# Pnoc (Prepronociceptin), Mus musculus [Q64387]

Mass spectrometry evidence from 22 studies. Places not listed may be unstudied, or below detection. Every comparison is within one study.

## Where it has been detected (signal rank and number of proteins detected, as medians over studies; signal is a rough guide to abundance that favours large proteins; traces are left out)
* cerebrospinal fluid	rank 240 of 1100 (7 studies, 180 to 370)
* hypothalamus	rank 2900 of 6200 (4 studies, 37 to 3300)
* cortical neurons	rank 3800 of 8600 (1 study)
* striatum	rank 3400 of 6100 (2 studies, 3100 to 3700)
* primary neurons	rank 4600 of 9200 (1 study)
* thalamus	rank 4700 of 8800 (1 study)
* spinal cord	rank 4800 of 6900 (1 study)
* Th2 cells	rank 4900 of 7100 (1 study)
* brain	rank 6000 of 8900 (2 studies, 5600 to 6400)

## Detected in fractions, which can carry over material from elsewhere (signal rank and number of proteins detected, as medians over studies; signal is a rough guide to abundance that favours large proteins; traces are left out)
* brain, peptide fraction (molecular weight cut-off filtrate)	rank 110 of 630 (1 study)

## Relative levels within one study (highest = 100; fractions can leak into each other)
* tectum 100, septum 78, striatum 49, frontal cortex 30, down to olfactory bulb 23

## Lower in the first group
* A30P alpha-synuclein transgenic vs wild type, at 18 months of age, in cerebrospinal fluid of mice: 1.6x (n=6)
* 18 months vs 3 months of age, A30P transgenic, in cerebrospinal fluid of mice: 1.6x (n=6)
* maternal poly(I:C) 5 mg/kg immune activation vs PBS control, in hippocampal synaptoneurosomes from embryonic day 18 C57BL/6JRj mouse embryos: 3.4x (n=4)